## Arabidopsis thaliana At1g70730 (Probable phosphoglucomutase, cytoplasmic 2)

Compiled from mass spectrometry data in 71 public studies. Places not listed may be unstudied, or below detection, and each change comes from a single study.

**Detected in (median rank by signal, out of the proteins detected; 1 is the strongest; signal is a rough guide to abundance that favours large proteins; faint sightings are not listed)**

- leaf epidermis (Arabidopsis thaliana with Fusarium graminearum) | #86 of 3600 (1 study)
- leaf epidermis | #140 of 3700 (1 study)
- cell suspension culture | #300 of 4800 (1 study)
- seedling (Arabidopsis thaliana with Actinacidiphila cocklensis) | #230 of 2400 (1 study)
- shoot | #320 of 4400 (5 studies, 130 to 440)
- seed | #180 of 1200 (2 studies, 170 to 190)
- seedling (Arabidopsis thaliana with Actinacidiphila bryophytorum) | #250 of 2400 (1 study)
- root | #370 of 4800 (7 studies, 100 to 1700)
- whole plant | #360 of 4500 (4 studies, 150 to 740)
- cultured cells | #350 of 3500 (3 studies, 240 to 540)
- rosette | #310 of 2500 (5 studies, 190 to 610)
- dry seed | #410 of 2800 (1 study)
- leaf | #380 of 2300 (16 studies, middle half 200 to 440)
- seedling | #500 of 3800 (19 studies, middle half 310 to 670)
- mature pollen | #1100 of 3700 (1 study)

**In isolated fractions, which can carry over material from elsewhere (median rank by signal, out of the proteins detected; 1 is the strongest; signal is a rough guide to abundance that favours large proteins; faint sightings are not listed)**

- leaf, apoplastic fluid | #73 of 1300 (1 study)
- cell suspension culture, soluble fraction | #290 of 6000 (1 study)
- seed, monosomes | #340 of 6300 (1 study)
- leaf apoplast, apoplastic fluid (Arabidopsis thaliana with Albugo laibachii) | #210 of 2000 (1 study)
- leaf, soluble fraction | #220 of 2000 (2 studies, 110 to 320)
- leaf apoplast, apoplastic fluid | #220 of 1800 (1 study)
- seed, polysomes | #440 of 5300 (1 study)
- leaf, membranes | #320 of 2600 (1 study)
- hypocotyl, cytosol | #400 of 2900 (1 study)
- leaf apoplast, apoplastic fluid (Arabidopsis thaliana with Albugo candida) | #350 of 2000 (1 study)
- leaf nuclei, nuclear extract | #370 of 1600 (1 study)
- cotyledon, soluble fraction | #480 of 1800 (1 study)
- leaf, cell wall | #570 of 2300 (1 study)
- chloroplasts | #1000 of 3700 (1 study)

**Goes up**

- imbibed (48 h) vs after-ripened seeds, monosomal fraction — seeds of Arabidopsis thaliana accession Cvi-0 — 2.3x (n=3)
- 72 h white light vs 0 h (etiolated) — whole seedlings of Arabidopsis thaliana Col-0 grown 3 days in the dark — 1.6x (n=3)
- 96 h white light vs 0 h (etiolated) — whole seedlings of Arabidopsis thaliana Col-0 grown 3 days in the dark — 1.6x (n=3)
- 150 mM NaCl for 2 days vs untreated, in Col-0 — seedlings of Arabidopsis thaliana Col-0 — 1.9x (n=3)

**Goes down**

- 48 h vs 26 h after imbibition — seeds of Arabidopsis thaliana Col-0 — 1.6x (n=3)
- Cvi-0 vs Col-0, freshly harvested seeds, monosomal fraction — seeds of Arabidopsis thaliana accession Cvi-0 vs seeds of Arabidopsis thaliana accession Col-0 — 9x (n=3)
- Cvi-0 vs Col-0, imbibed seeds, monosomal fraction — seeds of Arabidopsis thaliana accession Cvi-0 vs seeds of Arabidopsis thaliana accession Col-0 — 8x (n=3)
- Cvi-0 vs Col-0, imbibed seeds, polysomal fraction — seeds of Arabidopsis thaliana accession Cvi-0 vs seeds of Arabidopsis thaliana accession Col-0 — 8.1x (n=3)
- lincomycin vs untreated, in Col-0 — 6-day-old Arabidopsis thaliana Col-0 seedlings — 2x (n=3)

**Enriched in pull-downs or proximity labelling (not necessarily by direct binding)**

- SWP73B-YFP pull-down vs YFP-only control — anti-GFP pull-downs from three-week-old Arabidopsis thaliana plants — 2.2x (n=6)
- SWP73A-YFP pull-down vs YFP-only control — anti-GFP pull-downs from three-week-old Arabidopsis thaliana plants — 2.5x (n=6)
- SWI3D-YFP pull-down vs YFP-only control — anti-GFP pull-downs from three-week-old Arabidopsis thaliana plants — 2.2x (n=3)
- AtMC3-GFP pull-down vs wild-type (no GFP) pull-down, both after water withdrawal for 5 days — anti-GFP pull-downs from 3-week-old Arabidopsis thaliana plants — 4.4x (n=4)